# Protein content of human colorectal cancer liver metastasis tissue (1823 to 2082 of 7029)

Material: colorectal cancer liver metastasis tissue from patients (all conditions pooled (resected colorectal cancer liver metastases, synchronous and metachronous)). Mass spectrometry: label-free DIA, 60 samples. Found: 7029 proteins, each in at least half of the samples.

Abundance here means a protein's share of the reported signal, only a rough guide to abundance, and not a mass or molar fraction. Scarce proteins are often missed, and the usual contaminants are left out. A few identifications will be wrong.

gene,name,abundance (ppm),seen in
DDX42,ATP-dependent RNA helicase DDX42,82,60/60
TMEM30A/TMEM30B,Cell cycle control protein 50A,81,60/60
CSRP2,Cysteine and glycine-rich protein 2,81,58/60
TJP2,Tight junction protein 2,81,60/60
INF2,Inverted formin-2,81,60/60
PEX11B,Peroxisomal membrane protein 11B,81,60/60
CDK1,Cyclin-dependent kinase 1,81,60/60
ABHD10,"Palmitoyl-protein thioesterase ABHD10, mitochondrial",81,60/60
HDHD5,Haloacid dehalogenase-like hydrolase domain-containing 5,81,60/60
DAP3,Small ribosomal subunit protein mS29,81,60/60
NHP2,H/ACA ribonucleoprotein complex subunit 2,80,60/60
STING1,Stimulator of interferon genes protein,80,60/60
SUMO1/SUMO1P1,Small ubiquitin-related modifier 1,80,60/60
HSD17B13,17-beta-hydroxysteroid dehydrogenase 13,80,43/60
RAD50,DNA repair protein RAD50,80,60/60
ZC3HAV1,Zinc finger CCCH-type antiviral protein 1,80,60/60
GNG12,Guanine nucleotide-binding protein G(I)/G(S)/G(O) subunit gamma-12,80,59/60
MTX1,Metaxin-1,80,60/60
IGHV1-69,Immunoglobulin heavy variable 1-69,80,53/60
PTGIS,Prostacyclin synthase,80,59/60
RBBP4,Histone-binding protein RBBP4,80,60/60
SF3A2,Splicing factor 3A subunit 2,80,60/60
NIT1,Deaminated glutathione amidase,80,60/60
RAB4A,Ras-related protein Rab-4A,80,60/60
DNAJA1,DnaJ homolog subfamily A member 1,80,60/60
SPRYD4,SPRY domain-containing protein 4,80,60/60
COASY,Bifunctional coenzyme A synthase,80,60/60
PRG2,Bone marrow proteoglycan,80,58/60
LACTB,"Serine beta-lactamase-like protein LACTB, mitochondrial",80,60/60
VPS18,Vacuolar protein sorting-associated protein 18 homolog,79,60/60
P4HA2,Prolyl 4-hydroxylase subunit alpha-2,79,59/60
C1QA,Complement C1q subcomponent subunit A,79,46/60
AP3B1/AP3B2,AP-3 complex subunit beta-1,79,60/60
SEL1L,Protein sel-1 homolog 1,79,60/60
VPS4A,Vacuolar protein sorting-associated protein 4A,79,60/60
TTC38,Tetratricopeptide repeat protein 38,79,60/60
DRG1,Developmentally-regulated GTP-binding protein 1,79,60/60
CYP4F3,Cytochrome P450 4F3,79,60/60
GTF2I,General transcription factor II-I,79,60/60
SLC25A20,Mitochondrial carnitine/acylcarnitine carrier protein,79,60/60
PCYT2,Ethanolamine-phosphate cytidylyltransferase,79,60/60
SMC3,Structural maintenance of chromosomes protein 3,79,60/60
CHMP1A,Charged multivesicular body protein 1a,79,60/60
EPHX2,Bifunctional epoxide hydrolase 2,79,59/60
LSM3,U6 snRNA-associated Sm-like protein LSm3,78,59/60
DNAJC11,DnaJ homolog subfamily C member 11,78,60/60
ENDOD1,Endonuclease domain-containing 1 protein,78,60/60
CTPS2,CTP synthase 2,78,60/60
BST1,ADP-ribosyl cyclase/cyclic ADP-ribose hydrolase 2,78,60/60
UFC1,Ubiquitin-fold modifier-conjugating enzyme 1,78,60/60
APOL1,Apolipoprotein L1,78,60/60
LHPP,Phospholysine phosphohistidine inorganic pyrophosphate phosphatase,78,57/60
NDUFAF2,NADH dehydrogenase [ubiquinone] 1 alpha subcomplex assembly factor 2,78,60/60
NT5C2,Cytosolic purine 5'-nucleotidase,78,60/60
IDH3B,"Isocitrate dehydrogenase [NAD] subunit beta, mitochondrial",78,60/60
CD55,Complement decay-accelerating factor,78,58/60
EDF1,Endothelial differentiation-related factor 1,78,57/60
MMP12,Macrophage metalloelastase,78,53/60
DHRS4L1/DHRS4,Putative dehydrogenase/reductase SDR family member 4-like 1,78,60/60
IGLV7-46,Immunoglobulin lambda variable 7-46,78,60/60
CAB39/CAB39L,Calcium-binding protein 39,78,60/60
TMEM165,Putative divalent cation/proton antiporter TMEM165,78,60/60
GSTZ1,Maleylacetoacetate isomerase,78,60/60
LSM4,U6 snRNA-associated Sm-like protein LSm4,78,60/60
MMAB,Corrinoid adenosyltransferase MMAB,77,60/60
LACTB2,Endoribonuclease LACTB2,77,60/60
PEA15,Astrocytic phosphoprotein PEA-15,77,60/60
ADSL,Adenylosuccinate lyase,77,60/60
MRPL37,Large ribosomal subunit protein mL37,77,60/60
CLINT1,Clathrin interactor 1,77,60/60
FKBP5,Peptidyl-prolyl cis-trans isomerase FKBP5,77,60/60
PSMD9,26S proteasome non-ATPase regulatory subunit 9,77,59/60
GBE1,"1,4-alpha-glucan-branching enzyme",77,60/60
FMO5,Flavin-containing monooxygenase 5,77,50/60
PLBD2,Putative phospholipase B-like 2,77,60/60
PRKAA1,5'-AMP-activated protein kinase catalytic subunit alpha-1,77,60/60
SEPTIN8,Septin-8,77,60/60
ANK1,Ankyrin-1,77,60/60
SERPINB5,Serpin B5,76,51/60
HPCAL1,Hippocalcin-like protein 1,76,60/60
CBX1,Chromobox protein homolog 1,76,60/60
NCSTN,Nicastrin,76,60/60
MRPL38,Large ribosomal subunit protein mL38,76,60/60
STIM1,Stromal interaction molecule 1,76,60/60
ARHGEF7,Rho guanine nucleotide exchange factor 7,76,60/60
BRI3BP,BRI3-binding protein,76,60/60
CDK5RAP3,CDK5 regulatory subunit-associated protein 3,76,60/60
ATOX1,Copper transport protein ATOX1,76,57/60
WASF2,Actin-binding protein WASF2,76,60/60
MCU,"Calcium uniporter protein, mitochondrial",76,60/60
EIF2AK2,"Interferon-induced, double-stranded RNA-activated protein kinase",76,60/60
JAGN1,Protein jagunal homolog 1,76,60/60
CDA,Cytidine deaminase,76,48/60
CSNK2A1/CSNK2A3,Casein kinase II subunit alpha,76,60/60
SDF2L1,Stromal cell-derived factor 2-like protein 1,75,60/60
LIPA,Lysosomal acid lipase/cholesteryl ester hydrolase,75,60/60
TMED4,Transmembrane emp24 domain-containing protein 4,75,60/60
BPI,Bactericidal permeability-increasing protein,75,56/60
CASK,Peripheral plasma membrane protein CASK,75,60/60
DDX39A,ATP-dependent RNA helicase DDX39A,75,60/60
TOP2B,DNA topoisomerase 2-beta,75,60/60
NDUFB8,"NADH dehydrogenase [ubiquinone] 1 beta subcomplex subunit 8, mitochondrial",75,60/60
NES,Nestin,75,57/60
THUMPD1,THUMP domain-containing protein 1,75,60/60
EHD2,EH domain-containing protein 2,75,60/60
TUBB3,Tubulin beta-3 chain,75,58/60
GPD1L,Glycerol-3-phosphate dehydrogenase 1-like protein,75,60/60
SMU1,WD40 repeat-containing protein SMU1,75,60/60
MTARC2,Mitochondrial amidoxime reducing component 2,75,59/60
CLPP,"ATP-dependent Clp protease proteolytic subunit, mitochondrial",75,60/60
SEC23B,Protein transport protein Sec23B,75,60/60
PAXX,Protein PAXX,75,60/60
DCTPP1,dCTP pyrophosphatase 1,75,59/60
PPIL1,Peptidyl-prolyl cis-trans isomerase-like 1,75,60/60
RAD23A,UV excision repair protein RAD23 homolog A,74,60/60
RNF213,E3 ubiquitin-protein ligase RNF213,74,60/60
STK4,Serine/threonine-protein kinase 4,74,60/60
TMT1B,Thiol S-methyltransferase TMT1B,74,60/60
BCKDHA,"2-oxoisovalerate dehydrogenase subunit alpha, mitochondrial",74,60/60
ESYT2,Extended synaptotagmin-2,74,60/60
SYNJ2BP,Synaptojanin-2-binding protein,74,60/60
IDI1,Isopentenyl-diphosphate Delta-isomerase 1,74,60/60
ACIN1,Apoptotic chromatin condensation inducer in the nucleus,74,60/60
SNX1,Sorting nexin-1,74,60/60
VTA1,Vacuolar protein sorting-associated protein VTA1 homolog,74,60/60
OCIAD1,OCIA domain-containing protein 1,74,60/60
SORBS1,Sorbin and SH3 domain-containing protein 1,74,59/60
LTBP1,Latent-transforming growth factor beta-binding protein 1,74,60/60
KRT7,"Keratin, type II cytoskeletal 7",74,57/60
EXOC3,Exocyst complex component 3,74,60/60
ROMO1,Reactive oxygen species modulator 1,73,57/60
PITPNB,Phosphatidylinositol transfer protein beta isoform,73,60/60
VKORC1,Vitamin K epoxide reductase complex subunit 1,73,56/60
AAMDC,Mth938 domain-containing protein,73,59/60
GRN,Progranulin,73,53/60
MARCKSL1,MARCKS-related protein,73,60/60
NOP2,28S rRNA (cytosine(4447)-C(5))-methyltransferase,73,60/60
ATP6V0A1,V-type proton ATPase 116 kDa subunit a 1,73,60/60
DIAPH1,Protein diaphanous homolog 1,73,60/60
MPI,Mannose-6-phosphate isomerase,73,60/60
GCLC,Glutamate--cysteine ligase catalytic subunit,73,60/60
HABP2,Factor VII-activating protease,73,60/60
RANGAP1,Ran GTPase-activating protein 1,73,60/60
ISYNA1,Inositol-3-phosphate synthase 1,73,58/60
RNPS1,RNA-binding protein with serine-rich domain 1,73,60/60
EMILIN2,EMILIN-2,73,59/60
CAVIN2,Caveolae-associated protein 2,73,58/60
MISP,Mitotic interactor and substrate of PLK1,73,53/60
EMC2,ER membrane protein complex subunit 2,73,60/60
GPS1,COP9 signalosome complex subunit 1,73,60/60
RANBP2/RGPD5/RGPD8,E3 SUMO-protein ligase RanBP2,73,60/60
ATP5MC2/ATP5MC3/ATP5MC1,"ATP synthase F(0) complex subunit C2, mitochondrial",73,42/60
PPM1G,Protein phosphatase 1G,72,60/60
ZMPSTE24,CAAX prenyl protease 1 homolog,72,60/60
SRP68,Signal recognition particle subunit SRP68,72,60/60
RCN2,Reticulocalbin-2,72,59/60
NAGA,Alpha-N-acetylgalactosaminidase,72,60/60
RDX,Radixin,72,58/60
SEC13,Protein SEC13 homolog,72,60/60
GNS,N-acetylglucosamine-6-sulfatase,72,60/60
HINT2,Adenosine 5'-monophosphoramidase HINT2,72,60/60
NECAP2,Adaptin ear-binding coat-associated protein 2,72,60/60
OSGEP,tRNA N6-adenosine threonylcarbamoyltransferase,72,60/60
EPS8L3,Epidermal growth factor receptor kinase substrate 8-like protein 3,72,54/60
PGM3,Phosphoacetylglucosamine mutase,72,60/60
TCEA2/TCEA1,Transcription elongation factor A protein 2,72,60/60
TMEM70,"Transmembrane protein 70, mitochondrial",72,60/60
ATAD1,Outer mitochondrial transmembrane helix translocase,72,60/60
TPR,Nucleoprotein TPR,72,60/60
MAGED2,Melanoma-associated antigen D2,72,60/60
GCDH,"Glutaryl-CoA dehydrogenase, mitochondrial",72,60/60
SEC23IP,SEC23-interacting protein,72,60/60
SLC67A1,Solute carrier family 67 member A1,72,59/60
CHERP,Calcium homeostasis endoplasmic reticulum protein,72,60/60
KPNA1,Importin subunit alpha-5,72,60/60
C1QTNF5,Complement C1q tumor necrosis factor-related protein 5,72,56/60
PPP1R12A,Protein phosphatase 1 regulatory subunit 12A,72,60/60
MRPL19,Large ribosomal subunit protein bL19m,72,60/60
PIK3AP1,Phosphoinositide 3-kinase adapter protein 1,72,60/60
NDUFC2,NADH dehydrogenase [ubiquinone] 1 subunit C2,72,60/60
RAP2C,Ras-related protein Rap-2c,72,60/60
MCCC1,"Methylcrotonoyl-CoA carboxylase subunit alpha, mitochondrial",71,60/60
SUSD2,Sushi domain-containing protein 2,71,59/60
LRPAP1,Alpha-2-macroglobulin receptor-associated protein,71,59/60
RAB9A/RAB9B,Ras-related protein Rab-9A,71,60/60
ALOX5,Polyunsaturated fatty acid 5-lipoxygenase,71,60/60
RBM12,RNA-binding protein 12,71,60/60
ACTR1B,Beta-centractin,71,60/60
SLC39A11,Zinc transporter ZIP11,71,60/60
TNS3,Tensin-3,71,60/60
UMPS,Uridine 5'-monophosphate synthase,71,60/60
CFHR5,Complement factor H-related protein 5,71,59/60
DCTN1,Dynactin subunit 1,71,60/60
MYO5B,Unconventional myosin-Vb,71,60/60
ADI1,Acireductone dioxygenase,71,60/60
MTA2,Metastasis-associated protein MTA2,71,60/60
TBRG4,FAST kinase domain-containing protein 4,71,59/60
IGHV6-1,Immunoglobulin heavy variable 6-1,71,60/60
NCF4,Neutrophil cytosol factor 4,71,60/60
ISOC2,Isochorismatase domain-containing protein 2,71,60/60
UBXN1,UBX domain-containing protein 1,71,60/60
ADISSP,Adipose-secreted signaling protein,71,60/60
AP3D1,AP-3 complex subunit delta-1,71,60/60
CFHR2,Complement factor H-related protein 2,71,60/60
LIN7C,Protein lin-7 homolog C,71,60/60
SLC1A5,Neutral amino acid transporter B(0),71,59/60
PDS5B,Sister chromatid cohesion protein PDS5 homolog B,71,60/60
MFGE8,Lactadherin,70,60/60
ACSL4,Long-chain-fatty-acid--CoA ligase 4,70,60/60
PSMF1,Proteasome inhibitor PI31 subunit,70,60/60
DERA,Deoxyribose-phosphate aldolase,70,60/60
CD163,Scavenger receptor cysteine-rich type 1 protein M130,70,60/60
AGFG1,Arf-GAP domain and FG repeat-containing protein 1,70,60/60
DENR,Density-regulated protein,70,60/60
UROD,Uroporphyrinogen decarboxylase,70,60/60
ROCK2,Rho-associated protein kinase 2,70,60/60
ISLR,Immunoglobulin superfamily containing leucine-rich repeat protein,70,60/60
CTSL,Procathepsin L,70,60/60
FRY,Protein furry homolog,70,53/60
COMP,Cartilage oligomeric matrix protein,70,59/60
APOO,MICOS complex subunit MIC26,70,60/60
PEF1,Peflin,70,60/60
GSTM1/GSTM2/GSTM4,Glutathione S-transferase Mu 1,70,59/60
MPC2,Mitochondrial pyruvate carrier 2,70,60/60
HGS,Hepatocyte growth factor-regulated tyrosine kinase substrate,70,60/60
ERG28,Ergosterol biosynthetic protein 28 homolog,70,59/60
SLC25A22,Mitochondrial glutamate carrier 1,70,60/60
FAF2,FAS-associated factor 2,70,60/60
ALDH16A1,Aldehyde dehydrogenase family 16 member A1,69,60/60
TGOLN2,Trans-Golgi network integral membrane protein 2,69,60/60
SARS2,"Serine--tRNA ligase, mitochondrial",69,60/60
COPS4,COP9 signalosome complex subunit 4,69,60/60
PDCD5,Programmed cell death protein 5,69,59/60
PLOD1,"Procollagen-lysine,2-oxoglutarate 5-dioxygenase 1",69,60/60
ECM1,Extracellular matrix protein 1,69,60/60
MRPL44,Large ribosomal subunit protein mL44,69,60/60
NOP10,H/ACA ribonucleoprotein complex subunit 3,69,60/60
MRPL21,Large ribosomal subunit protein bL21m,69,60/60
UAP1,UDP-N-acetylhexosamine pyrophosphorylase,69,60/60
PRPSAP1,Phosphoribosyl pyrophosphate synthase-associated protein 1,69,60/60
PARP4,Protein mono-ADP-ribosyltransferase PARP4,69,60/60
LRRC41,Leucine-rich repeat-containing protein 41,69,52/60
ACBD3,Golgi resident protein GCP60,69,60/60
STX19,Syntaxin-19,69,57/60
NDRG2,Protein NDRG2,69,60/60
THYN1,Thymocyte nuclear protein 1,69,60/60
NUP98,Nuclear pore complex protein Nup98-Nup96,69,60/60
FKBP10,Peptidyl-prolyl cis-trans isomerase FKBP10,69,60/60
SNX27,Sorting nexin-27,69,60/60
RAB8B,Ras-related protein Rab-8B,68,60/60
KTN1,Kinectin,68,60/60
RAB43,Ras-related protein Rab-43,68,58/60
MRC2,C-type mannose receptor 2,68,59/60
NUDT3,Diphosphoinositol polyphosphate phosphohydrolase 1,68,60/60
MAPK14,Mitogen-activated protein kinase 14,68,60/60
PPID,Peptidyl-prolyl cis-trans isomerase D,68,60/60
SEC24D,Protein transport protein Sec24D,68,60/60
METAP1,Methionine aminopeptidase 1,68,60/60
DIS3,Exosome complex exonuclease RRP44,68,60/60
VAC14,Protein VAC14 homolog,68,60/60